**rprd2a, Regulation of nuclear pre-mRNA domain-containing protein 2 in Danio rerio**

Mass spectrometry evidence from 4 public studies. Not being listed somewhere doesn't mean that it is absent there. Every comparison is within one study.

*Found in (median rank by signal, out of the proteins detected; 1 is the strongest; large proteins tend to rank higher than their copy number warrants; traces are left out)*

• PAC2 cells	#2800 of 6400 (1 study)
• liver	#3600 of 5200 (1 study)
• larva	#4000 of 6000 (1 study)
• larval trunk	#4400 of 6800 (1 study)